== Coiled-coil domain containing 74A (Ccdc74a), Mus musculus [E9Q9U8] ==

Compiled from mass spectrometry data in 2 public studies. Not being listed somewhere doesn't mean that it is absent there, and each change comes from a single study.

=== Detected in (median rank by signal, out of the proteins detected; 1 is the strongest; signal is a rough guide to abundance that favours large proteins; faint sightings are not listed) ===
brain  rank 6900 of 9900 (1 study)
liver  rank 7300 of 11000 (1 study)

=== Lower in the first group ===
NMDA-induced chemical LTD vs untreated, in primary cortical neurons cultured from E16.5 C57BL/6 mouse embryos: 1.3× (n=4)